== COA7, Cytochrome c oxidase assembly factor 7, Sus scrofa ==

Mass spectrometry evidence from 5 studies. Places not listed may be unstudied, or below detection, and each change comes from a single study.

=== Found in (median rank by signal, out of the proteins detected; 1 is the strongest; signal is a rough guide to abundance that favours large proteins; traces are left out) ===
pancreas; rank 2800 of 6500 (2 studies, 2200 to 3400)
pancreatic ductal organoids; rank 3500 of 8300 (1 study)
liver; rank 3000 of 5600 (1 study)
anterior pituitary cells; rank 3900 of 6400 (1 study)